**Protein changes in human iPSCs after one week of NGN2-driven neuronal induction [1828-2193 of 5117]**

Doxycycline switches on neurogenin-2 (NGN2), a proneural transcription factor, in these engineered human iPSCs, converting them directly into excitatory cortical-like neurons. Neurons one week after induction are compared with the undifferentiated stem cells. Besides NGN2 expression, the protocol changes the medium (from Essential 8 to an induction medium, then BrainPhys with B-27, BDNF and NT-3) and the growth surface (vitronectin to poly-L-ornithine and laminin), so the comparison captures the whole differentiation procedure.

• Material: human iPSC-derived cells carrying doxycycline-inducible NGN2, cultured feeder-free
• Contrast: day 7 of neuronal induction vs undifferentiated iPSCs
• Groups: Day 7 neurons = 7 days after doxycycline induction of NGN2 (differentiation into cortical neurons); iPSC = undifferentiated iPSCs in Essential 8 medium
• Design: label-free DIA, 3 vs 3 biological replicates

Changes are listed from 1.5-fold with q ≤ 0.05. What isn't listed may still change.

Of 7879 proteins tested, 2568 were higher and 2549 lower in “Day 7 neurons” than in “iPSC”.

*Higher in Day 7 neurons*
Gene name	Name	Fold change
DDHD2	Triacylglycerol hydrolase DDHD2	4.4-fold
GDAP2	Ganglioside-induced differentiation-associated protein 2	4.4-fold
CAMKK1	Calcium/calmodulin-dependent protein kinase kinase 1	4.4-fold
BCL2L11	Bcl-2-like protein 11	4.4-fold
FPGT	Fucose-1-phosphate guanylyltransferase	4.4-fold
IDH2	Isocitrate dehydrogenase [NADP], mitochondrial	4.4-fold
PHAF1	Phagosome assembly factor 1	4.4-fold
MECP2	Methyl-CpG-binding protein 2	4.4-fold
ATP2B1	Plasma membrane calcium-transporting ATPase 1	4.4-fold
COMMD2	COMM domain-containing protein 2	4.4-fold
ZNF445	Zinc finger protein 445	4.4-fold
ITFG1	T-cell immunomodulatory protein	4.3-fold
GBA1	Lysosomal acid glucosylceramidase	4.3-fold
MBLAC2	Acyl-coenzyme A thioesterase MBLAC2	4.3-fold
SELENOM	Selenoprotein M	4.3-fold
VAV2	Guanine nucleotide exchange factor VAV2	4.3-fold
SYNGR1	Synaptogyrin-1	4.3-fold
ENDOD1	Endonuclease domain-containing 1 protein	4.3-fold
PODXL2	Podocalyxin-like protein 2	4.3-fold
ZNF512	Zinc finger protein 512	4.3-fold
CAMK4	Calcium/calmodulin-dependent protein kinase type IV	4.3-fold
SLC35E2B	Solute carrier family 35 member E2B	4.3-fold
PAFAH1B3	Platelet-activating factor acetylhydrolase IB subunit alpha1	4.3-fold
MSRA	Mitochondrial peptide methionine sulfoxide reductase	4.3-fold
ARL6IP5	PRA1 family protein 3	4.3-fold
POMT1	Protein O-mannosyl-transferase 1	4.2-fold
IGSF21	Immunoglobulin superfamily member 21	4.2-fold
SH3GLB2	Endophilin-B2	4.2-fold
FKBP9	Peptidyl-prolyl cis-trans isomerase FKBP9	4.2-fold
PIP4K2B	Phosphatidylinositol 5-phosphate 4-kinase type-2 beta	4.2-fold
LGALS3BP	Galectin-3-binding protein	4.2-fold
WDFY3	WD repeat and FYVE domain-containing protein 3	4.2-fold
DKK3	Dickkopf-related protein 3	4.2-fold
SARS1	Serine--tRNA ligase, cytoplasmic	4.2-fold
TOLLIP	Toll-interacting protein	4.2-fold
CRABP1	Cellular retinoic acid-binding protein 1	4.2-fold
ARL8A	ADP-ribosylation factor-like protein 8A	4.2-fold
KSR1	Kinase suppressor of Ras 1	4.2-fold
TBCEL	Tubulin-specific chaperone cofactor E-like protein	4.2-fold
SH3BGRL3	SH3 domain-binding glutamic acid-rich-like protein 3	4.1-fold
LRFN3	Leucine-rich repeat and fibronectin type-III domain-containing protein 3	4.1-fold
CHCHD6	MICOS complex subunit MIC25	4.1-fold
GALK1	Galactokinase	4.1-fold
TBC1D10A	TBC1 domain family member 10A	4.1-fold
ARRB2	Beta-arrestin-2	4.1-fold
DCBLD2	Discoidin, CUB and LCCL domain-containing protein 2	4.1-fold
FAT3	Protocadherin Fat 3	4.1-fold
HSDL1	Inactive hydroxysteroid dehydrogenase-like protein 1	4.1-fold
TIGD2	Tigger transposable element-derived protein 2	4.1-fold
USP30	Ubiquitin carboxyl-terminal hydrolase 30	4.1-fold
ZNF358	Zinc finger protein 358	4.1-fold
ACTR1A	Alpha-centractin	4.1-fold
KLC4	Kinesin light chain 4	4.1-fold
STX7	Syntaxin-7	4.1-fold
PRDM2	PR domain zinc finger protein 2	4.1-fold
MSRB2	Methionine-R-sulfoxide reductase B2, mitochondrial	4.1-fold
TPD52	Tumor protein D52	4.1-fold
PDXP	Chronophin	4-fold
RMC1	Regulator of MON1-CCZ1 complex	4-fold
RBP1	Retinol-binding protein 1	4-fold
LDB1	LIM domain-binding protein 1	4-fold
VAT1	Synaptic vesicle membrane protein VAT-1 homolog	4-fold
CDR2L	Cerebellar degeneration-related protein 2-like	4-fold
SHOC2	Leucine-rich repeat protein SHOC-2	4-fold
FAM168A	Protein FAM168A	4-fold
LRCH1	Leucine-rich repeat and calponin homology domain-containing protein 1	4-fold
LYSMD1	LysM and putative peptidoglycan-binding domain-containing protein 1	4-fold
PCK2	Phosphoenolpyruvate carboxykinase [GTP], mitochondrial	4-fold
KIF26A	Kinesin-like protein KIF26A	4-fold
STMN2	Stathmin-2	4-fold
DCHS1	Protocadherin-16	4-fold
SNX11	Sorting nexin-11	4-fold
BTN2A1	Butyrophilin subfamily 2 member A1	4-fold
SV2A	Synaptic vesicle glycoprotein 2A	4-fold
DCTN3	Dynactin subunit 3	4-fold
PICK1	PRKCA-binding protein	4-fold
PPP6R2	Serine/threonine-protein phosphatase 6 regulatory subunit 2	4-fold
CKM	Creatine kinase M-type	3.9-fold
B3GALNT1	UDP-GalNAc:beta-1,3-N-acetylgalactosaminyltransferase 1	3.9-fold
KDM1B	Lysine-specific histone demethylase 2	3.9-fold
ACTR1B	Beta-centractin	3.9-fold
DYNLT3	Dynein light chain Tctex-type 3	3.9-fold
UBE3B	Ubiquitin-protein ligase E3B	3.9-fold
C6orf136	Uncharacterized protein C6orf136	3.9-fold
CAMK2G	Calcium/calmodulin-dependent protein kinase type II subunit gamma	3.9-fold
CCDC93	Coiled-coil domain-containing protein 93	3.9-fold
SNX15	Sorting nexin-15	3.9-fold
PCBP3	Poly(rC)-binding protein 3	3.9-fold
ARMCX3	Armadillo repeat-containing X-linked protein 3	3.9-fold
ZFYVE1	Zinc finger FYVE domain-containing protein 1	3.9-fold
PDP1	[Pyruvate dehydrogenase [acetyl-transferring]]-phosphatase 1, mitochondrial	3.9-fold
PRKAR2B	cAMP-dependent protein kinase type II-beta regulatory subunit	3.9-fold
HMGCL	Hydroxymethylglutaryl-CoA lyase, mitochondrial	3.9-fold
KIF21A	Kinesin-like protein KIF21A	3.9-fold
CRTC1	CREB-regulated transcription coactivator 1	3.9-fold
HOOK3	Protein Hook homolog 3	3.8-fold
NAPA	Alpha-soluble NSF attachment protein	3.8-fold
DOCK4	Dedicator of cytokinesis protein 4	3.8-fold
RADIL	Ras-associating and dilute domain-containing protein	3.8-fold
LMO1/LMO3	Rhombotin-1	3.8-fold
RAP1GDS1	Rap1 GTPase-GDP dissociation stimulator 1	3.8-fold
KLF12	Krueppel-like factor 12	3.8-fold
LNPEP	Leucyl-cystinyl aminopeptidase	3.8-fold
OTULINL	Inactive ubiquitin thioesterase OTULINL	3.8-fold
HSPA2	Heat shock-related 70 kDa protein 2	3.8-fold
SPRYD7	SPRY domain-containing protein 7	3.8-fold
UAP1L1	UDP-N-acetylhexosamine pyrophosphorylase-like protein 1	3.8-fold
ACADM	Medium-chain specific acyl-CoA dehydrogenase, mitochondrial	3.8-fold
CKB	Creatine kinase B-type	3.8-fold
ANKRD50	Ankyrin repeat domain-containing protein 50	3.8-fold
VLDLR	Very low-density lipoprotein receptor	3.7-fold
RAB22A	Ras-related protein Rab-22A	3.7-fold
FAM219A	Protein FAM219A	3.7-fold
NMNAT1	Nicotinamide/nicotinic acid mononucleotide adenylyltransferase 1	3.7-fold
BCLAF3	BCLAF1 and THRAP3 family member 3	3.7-fold
CLASP2	CLIP-associating protein 2	3.7-fold
PRKAR2A	cAMP-dependent protein kinase type II-alpha regulatory subunit	3.7-fold
ASPHD2	Aspartate beta-hydroxylase domain-containing protein 2	3.7-fold
CDK5	Cyclin-dependent kinase 5	3.7-fold
EFNB3	Ephrin-B3	3.7-fold
EGFR	Epidermal growth factor receptor	3.7-fold
DYNLL2	Dynein light chain 2, cytoplasmic	3.7-fold
CD55	Complement decay-accelerating factor	3.7-fold
FN3K	Fructosamine-3-kinase	3.7-fold
TMEM132A	Transmembrane protein 132A	3.7-fold
CYRIA	CYFIP-related Rac1 interactor A	3.7-fold
SGTB	Small glutamine-rich tetratricopeptide repeat-containing protein beta	3.7-fold
DCXR	L-xylulose reductase	3.7-fold
GNAQ	Guanine nucleotide-binding protein G(q) subunit alpha	3.7-fold
YWHAG	14-3-3 protein gamma	3.7-fold
TM7SF2	Delta(14)-sterol reductase TM7SF2	3.7-fold
RAB5B	Ras-related protein Rab-5B	3.7-fold
PAFAH1B1	Platelet-activating factor acetylhydrolase IB subunit beta	3.7-fold
EIF4E3	Eukaryotic translation initiation factor 4E type 3	3.7-fold
FUCA1	Tissue alpha-L-fucosidase	3.7-fold
PPIP5K1	Inositol hexakisphosphate and diphosphoinositol-pentakisphosphate kinase 1	3.7-fold
CYFIP2	Cytoplasmic FMR1-interacting protein 2	3.7-fold
BLVRA	Biliverdin reductase A	3.6-fold
IFRD1	Interferon-related developmental regulator 1	3.6-fold
POTEI	POTE ankyrin domain family member I	3.6-fold
PMVK	Phosphomevalonate kinase	3.6-fold
PCTP	Phosphatidylcholine transfer protein	3.6-fold
TAB3	TGF-beta-activated kinase 1 and MAP3K7-binding protein 3	3.6-fold
WDR13	WD repeat-containing protein 13	3.6-fold
DYNC1LI1	Cytoplasmic dynein 1 light intermediate chain 1	3.6-fold
ATP6V1H	V-type proton ATPase subunit H	3.6-fold
NAGK	N-acetyl-D-glucosamine kinase	3.6-fold
PIP4P1	Type 1 phosphatidylinositol 4,5-bisphosphate 4-phosphatase	3.6-fold
TERF2IP	Telomeric repeat-binding factor 2-interacting protein 1	3.6-fold
LARP6	La-related protein 6	3.6-fold
STK25	Serine/threonine-protein kinase 25	3.6-fold
KIF3B	Kinesin-like protein KIF3B	3.6-fold
PTPRS	Receptor-type tyrosine-protein phosphatase S	3.6-fold

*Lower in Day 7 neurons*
Symbol	Protein name	Fold change
RIGI	Antiviral innate immune response receptor RIG-I	3.4-fold
POLR1E	DNA-directed RNA polymerase I subunit RPA49	3.4-fold
NCAPD3	Condensin-2 complex subunit D3	3.4-fold
SATB2	DNA-binding protein SATB2	3.4-fold
BAK1	Bcl-2 homologous antagonist/killer	3.3-fold
WDR74	WD repeat-containing protein 74	3.3-fold
ERAL1	GTPase Era, mitochondrial	3.3-fold
DDX27	Probable ATP-dependent RNA helicase DDX27	3.3-fold
BCAM	Basal cell adhesion molecule	3.3-fold
TIMM17A	Mitochondrial import inner membrane translocase subunit Tim17-A	3.3-fold
TFB2M	Dimethyladenosine transferase 2, mitochondrial	3.3-fold
PLBD1	Phospholipase B-like 1	3.3-fold
SLC5A6	Sodium-dependent multivitamin transporter	3.3-fold
DNAJB6	DnaJ homolog subfamily B member 6	3.3-fold
ERBIN	Erbin	3.3-fold
MTA3	Metastasis-associated protein MTA3	3.3-fold
PSME3	Proteasome activator complex subunit 3	3.3-fold
DNAJC1	DnaJ homolog subfamily C member 1	3.3-fold
NOL7	U3 small nucleolar RNA-associated protein NOL7	3.3-fold
PGAP6	Post-GPI attachment to proteins factor 6	3.3-fold
CDKN2AIPNL	CDKN2AIP N-terminal-like protein	3.3-fold
MORF4L1	Mortality factor 4-like protein 1	3.3-fold
CDK7	Cyclin-dependent kinase 7	3.3-fold
UBAP2	Ubiquitin-associated protein 2	3.3-fold
PPIC	Peptidyl-prolyl cis-trans isomerase C	3.3-fold
FOXP4	Forkhead box protein P4	3.3-fold
CCDC12	Coiled-coil domain-containing protein 12	3.2-fold
EOGT	EGF domain-specific O-linked N-acetylglucosamine transferase	3.2-fold
SLC39A1	Zinc transporter ZIP1	3.2-fold
FADS2	Acyl-CoA 6-desaturase	3.2-fold
CWC27	Spliceosome-associated protein CWC27 homolog	3.2-fold
MITD1	MIT domain-containing protein 1	3.2-fold
MORF4L2	Mortality factor 4-like protein 2	3.2-fold
ADI1	Acireductone dioxygenase	3.2-fold
RPS4Y1	Small ribosomal subunit protein eS4, Y isoform 1	3.2-fold
SZRD1	SUZ RNA-binding domain-containing	3.2-fold
NUP153	Nuclear pore complex protein Nup153	3.2-fold
ABT1	Activator of basal transcription 1	3.2-fold
SYF2	Pre-mRNA-splicing factor SYF2	3.2-fold
MYO9B	Unconventional myosin-IXb	3.2-fold
BPTF	Nucleosome-remodeling factor subunit BPTF	3.2-fold
TMA7	Translation machinery-associated protein 7	3.2-fold
ADPRH	ADP-ribosylhydrolase ARH1	3.2-fold
MMTAG2	Multiple myeloma tumor-associated protein 2	3.2-fold
NTHL1	Endonuclease III-like protein 1	3.2-fold
EYA3	Protein phosphatase EYA3	3.2-fold
CCDC88C	Protein Daple	3.2-fold
BCCIP	BRCA2 and CDKN1A-interacting protein	3.2-fold
VCL	Vinculin	3.2-fold
PAK1IP1	p21-activated protein kinase-interacting protein 1	3.2-fold
UTP3	Something about silencing protein 10	3.2-fold
NCL	Nucleolin	3.2-fold
PHF3	PHD finger protein 3	3.2-fold
TUT1	Speckle targeted PIP5K1A-regulated poly(A) polymerase	3.2-fold
NT5DC1	5'-nucleotidase domain-containing protein 1	3.2-fold
RSL24D1	Probable ribosome biogenesis protein RLP24	3.2-fold
EME1	Structure-specific endonuclease subunit EME1	3.2-fold
PRMT3	Protein arginine N-methyltransferase 3	3.1-fold
TSPAN4	Tetraspanin-4	3.1-fold
SIPA1L1	Signal-induced proliferation-associated 1-like protein 1	3.1-fold
KANK1	KN motif and ankyrin repeat domain-containing protein 1	3.1-fold
DNTTIP2	Deoxynucleotidyltransferase terminal-interacting protein 2	3.1-fold
TAF6	Transcription initiation factor TFIID subunit 6	3.1-fold
USP3	Ubiquitin carboxyl-terminal hydrolase 3	3.1-fold
ZNHIT2	Zinc finger HIT domain-containing protein 2	3.1-fold
CASP7	Caspase-7	3.1-fold
FNBP4	Formin-binding protein 4	3.1-fold
PLOD3	Multifunctional procollagen lysine hydroxylase and glycosyltransferase LH3	3.1-fold
UBXN4	UBX domain-containing protein 4	3.1-fold
MCL1	Induced myeloid leukemia cell differentiation protein Mcl-1	3.1-fold
SBNO1	Protein strawberry notch homolog 1	3.1-fold
NAP1L1	Nucleosome assembly protein 1-like 1	3.1-fold
KDM2B	Lysine-specific demethylase 2B	3.1-fold
DNAJC9	DnaJ homolog subfamily C member 9	3.1-fold
MALSU1	Mitochondrial assembly of ribosomal large subunit protein 1	3.1-fold
PHLPP1	PH domain leucine-rich repeat-containing protein phosphatase 1	3.1-fold
CRTAP	Cartilage-associated protein	3.1-fold
NOL11	Nucleolar protein 11	3.1-fold
LOXL2	Lysyl oxidase homolog 2	3.1-fold
RAB13	Ras-related protein Rab-13	3.1-fold
NLE1	Notchless protein homolog 1	3.1-fold
ARHGEF10	Rho guanine nucleotide exchange factor 10	3.1-fold
MPHOSPH10	U3 small nucleolar ribonucleoprotein protein MPP10	3.1-fold
UCK2	Uridine-cytidine kinase 2	3.1-fold
SLC44A1	Choline transporter-like protein 1	3.1-fold
TOPBP1	DNA topoisomerase 2-binding protein 1	3-fold
DDX56	Probable ATP-dependent RNA helicase DDX56	3-fold
ISG20L2	Interferon-stimulated 20 kDa exonuclease-like 2	3-fold
BUD13	BUD13 homolog	3-fold
TAF12	Transcription initiation factor TFIID subunit 12	3-fold
KRT8	Keratin, type II cytoskeletal 8	3-fold
G3BP1	Ras GTPase-activating protein-binding protein 1	3-fold
UTP25	U3 small nucleolar RNA-associated protein 25 homolog	3-fold
MFGE8	Lactadherin	3-fold
CLNS1A	Methylosome subunit pICln	3-fold
POLR2D	DNA-directed RNA polymerase II subunit RPB4	3-fold
NACA	Nascent polypeptide-associated complex subunit alpha, muscle-specific form	3-fold
DOCK1	Dedicator of cytokinesis protein 1	3-fold
EZH2	Histone-lysine N-methyltransferase EZH2	3-fold
PPP2R5A	Serine/threonine-protein phosphatase 2A 56 kDa regulatory subunit alpha isoform	3-fold
OSBPL3	Oxysterol-binding protein-related protein 3	3-fold
HEATR5A	HEAT repeat-containing protein 5A	3-fold
NSA2	Ribosome biogenesis protein NSA2 homolog	3-fold
RTKN	Rhotekin	3-fold
CCDC117	Coiled-coil domain-containing protein 117	3-fold
POLRMT	DNA-directed RNA polymerase, mitochondrial	3-fold
TIMM13	Mitochondrial import inner membrane translocase subunit Tim13	3-fold
PTBP1	Polypyrimidine tract-binding protein 1	3-fold
EBNA1BP2	Probable rRNA-processing protein EBP2	3-fold
TAF4	Transcription initiation factor TFIID subunit 4	3-fold
GRAMD1A	Protein Aster-A	3-fold
PPP1R12A	Protein phosphatase 1 regulatory subunit 12A	3-fold
GOLPH3L	Golgi phosphoprotein 3-like	3-fold
OAT	Ornithine aminotransferase, mitochondrial	3-fold
ORC2	Origin recognition complex subunit 2	3-fold
PRKCD	Protein kinase C delta type	3-fold
TMEM161A	Transmembrane protein 161A	3-fold
MNAT1	CDK-activating kinase assembly factor MAT1	3-fold
CEBPZ	CCAAT/enhancer-binding protein zeta	3-fold
ADAT2	tRNA-specific adenosine deaminase 2	2.9-fold
PLTP	Phospholipid transfer protein	2.9-fold
TAF1C	TATA box-binding protein-associated factor RNA polymerase I subunit C	2.9-fold
ADD3	Gamma-adducin	2.9-fold
RYBP	RING1 and YY1-binding protein	2.9-fold
AMIGO3	Amphoterin-induced protein 3	2.9-fold
UTP18	U3 small nucleolar RNA-associated protein 18 homolog	2.9-fold
EFNB1	Ephrin-B1	2.9-fold
IPO11	Importin-11	2.9-fold
PSIP1	PC4 and SFRS1-interacting protein	2.9-fold
TAF1A	TATA box-binding protein-associated factor RNA polymerase I subunit A	2.9-fold
CPNE2	Copine-2	2.9-fold
MRTO4	mRNA turnover protein 4 homolog	2.9-fold
GZF1	GDNF-inducible zinc finger protein 1	2.9-fold
ACTN1	Alpha-actinin-1	2.9-fold
DDX51	ATP-dependent RNA helicase DDX51	2.9-fold
GPATCH4	G patch domain-containing protein 4	2.9-fold
DAPK3	Death-associated protein kinase 3	2.9-fold
PMF1	Polyamine-modulated factor 1	2.9-fold
GNL2	Nucleolar GTP-binding protein 2	2.9-fold
EIF2AK4	eIF-2-alpha kinase GCN2	2.9-fold
CA2	Carbonic anhydrase 2	2.9-fold
POLR1A	DNA-directed RNA polymerase I subunit RPA1	2.9-fold
PDCD2	Programmed cell death protein 2	2.9-fold
TRMT1	tRNA (guanine(26)-N(2))-dimethyltransferase	2.9-fold
TRAF4	TNF receptor-associated factor 4	2.9-fold
SLITRK5	SLIT and NTRK-like protein 5	2.9-fold
TBC1D4	TBC1 domain family member 4	2.9-fold
ANKRD40	Ankyrin repeat domain-containing protein 40	2.9-fold
PES1	Pescadillo homolog	2.9-fold
EDRF1	Erythroid differentiation-related factor 1	2.9-fold
NOL8	Nucleolar protein 8	2.9-fold
ZNRD2	Protein ZNRD2	2.9-fold
BID	BH3-interacting domain death agonist	2.9-fold

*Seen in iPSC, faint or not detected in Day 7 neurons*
Gene	Description	Replicates detected
MAP3K21	Mitogen-activated protein kinase kinase kinase 21	3/3
PLCG2	1-phosphatidylinositol 4,5-bisphosphate phosphodiesterase gamma-2	3/3
B3GNT2	N-acetyllactosaminide beta-1,3-N-acetylglucosaminyltransferase 2	3/3
CTSK	Cathepsin K	3/3
RHBDF1	Inactive rhomboid protein 1	3/3
NHSL2	NHS-like protein 2	3/3
ZNF134	Zinc finger protein 134	3/3
CCNF	Cyclin-F	3/3
CARD10	Caspase recruitment domain-containing protein 10	3/3
LCP1	Plastin-2	3/3
RNF168	E3 ubiquitin-protein ligase RNF168	3/3
MED26	Mediator of RNA polymerase II transcription subunit 26	3/3
HAPLN3	Hyaluronan and proteoglycan link protein 3	3/3
CPAP	Centrosomal P4.1-associated protein	3/3
ZCCHC9	Zinc finger CCHC domain-containing protein 9	3/3
PATJ	InaD-like protein	3/3
ZNF335	Zinc finger protein 335	3/3
CASP8AP2	CASP8-associated protein 2	3/3
HASPIN	Serine/threonine-protein kinase haspin	3/3
GLI3	Transcriptional activator GLI3	3/3
TTC39B	Tetratricopeptide repeat protein 39B	3/3
TUBD1	Tubulin delta chain	3/3
PCED1B	PC-esterase domain-containing protein 1B	3/3
ZNF560	Zinc finger protein 560	3/3
GABRA5	Gamma-aminobutyric acid receptor subunit alpha-5	3/3
MAST2	Microtubule-associated serine/threonine-protein kinase 2	3/3
RASGRF2	Ras-specific guanine nucleotide-releasing factor 2	3/3
CCDC18	Coiled-coil domain-containing protein 18	3/3
P3H2	Prolyl 3-hydroxylase 2	3/3
MDM4	Protein Mdm4	3/3
RTEL1	Regulator of telomere elongation helicase 1	3/3
ERBB3	Receptor tyrosine-protein kinase erbB-3	3/3
TRAF5	TNF receptor-associated factor 5	3/3
CENPO	Centromere protein O	3/3
CDC14C/CDC14B	Dual specificity protein phosphatase CDC14C	3/3
ZBTB1	Zinc finger and BTB domain-containing protein 1	3/3
RFLNA	Refilin-A	3/3
ZNF595	Zinc finger protein 595	3/3
IRX4	Iroquois-class homeodomain protein IRX-4	3/3
UPF3A	Regulator of nonsense transcripts 3A	3/3
ELOVL1	Very long chain fatty acid elongase 1	3/3
CCDC28A	Coiled-coil domain-containing protein 28A	3/3
SLC2A4	Solute carrier family 2, facilitated glucose transporter member 4	3/3
FBN1	Fibrillin-1	3/3
STOM	Stomatin	3/3
AKNA	Microtubule organization protein AKNA	3/3
ITGB3BP	Centromere protein R	3/3
GEN1	Flap endonuclease GEN homolog 1	3/3
ZNF551	Zinc finger protein 551	3/3
GLI1	Zinc finger protein GLI1	3/3
ZNF845	Zinc finger protein 845	3/3
BRF2	Transcription factor IIIB 50 kDa subunit	3/3
SHFL	Shiftless antiviral inhibitor of ribosomal frameshifting protein	3/3
INTS6L	Integrator complex subunit 6-like	3/3
CEPT1	Choline/ethanolaminephosphotransferase 1	3/3
CGREF1	Cell growth regulator with EF hand domain protein 1	3/3
AEN	Apoptosis-enhancing nuclease	3/3
MPHOSPH9	M-phase phosphoprotein 9	3/3
ODAD2	Outer dynein arm-docking complex subunit 2	3/3
ZNF892	Zinc finger protein 892	3/3